**Cytochrome c oxidase assembly factor 6 (COA6) in Sus scrofa [F1RGW3]**

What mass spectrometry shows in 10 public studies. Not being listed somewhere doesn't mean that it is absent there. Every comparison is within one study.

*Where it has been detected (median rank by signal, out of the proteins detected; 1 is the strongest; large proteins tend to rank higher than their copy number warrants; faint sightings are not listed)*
  liver [rank 1600 of 5600 (1 study)]
  heart left ventricle [rank 1700 of 3500 (1 study)]
  heart [rank 1500 of 2400 (1 study)]
  skeletal muscle [rank 2000 of 3000 (1 study)]
  pancreas [rank 3000 of 6500 (2 studies, 2600 to 3300)]
  pancreatic ductal organoids [rank 3400 of 8300 (1 study)]
  lung [rank 3100 of 4600 (1 study)]
  cerebral cortex [rank 3200 of 4600 (1 study)]
  lung [rank 3800 of 6100 (1 study)]